Title: PE O-18:1_22:0

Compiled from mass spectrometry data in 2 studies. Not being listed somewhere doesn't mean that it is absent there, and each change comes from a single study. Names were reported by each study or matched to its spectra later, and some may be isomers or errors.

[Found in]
• Abram cells (Canis lupus familiaris) — 1 study
• Bliley cells (Canis lupus familiaris) — 1 study
• CMT12 cells (Canis lupus familiaris) — 1 study
• CTAC cells (Canis lupus familiaris) — 1 study
• Den-HSA cells (Canis lupus familiaris) — 1 study
• Gracie cells (Canis lupus familiaris) — 1 study
• HMPOS cells (Canis lupus familiaris) — 1 study
• Jones cells (Canis lupus familiaris) — 1 study
• McKinley cells (Canis lupus familiaris) — 1 study
• OS24 cells (Canis lupus familiaris) — 1 study
• OSA8 cells (Canis lupus familiaris) — 1 study
• PARKS cells (Canis lupus familiaris) — 1 study
• SB cells (Canis lupus familiaris) — 1 study
• STSA-1 cells (Canis lupus familiaris) — 1 study
• Tyler1 cells (Canis lupus familiaris) — 1 study
• Tyler2 cells (Canis lupus familiaris) — 1 study
• whole body (Haemonchus contortus) — 1 study